**Danio rerio itgb2 Integrin beta**

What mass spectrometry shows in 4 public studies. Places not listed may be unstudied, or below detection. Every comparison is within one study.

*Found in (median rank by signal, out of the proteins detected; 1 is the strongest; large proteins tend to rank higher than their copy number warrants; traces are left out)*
• gastrointestinal tract  #630 of 1700 (1 study)
• atrium  #2400 of 5300 (1 study)
• ventricle  #2400 of 5000 (1 study)
• sperm  #2700 of 4700 (1 study)
• larval trunk  #3900 of 6800 (1 study)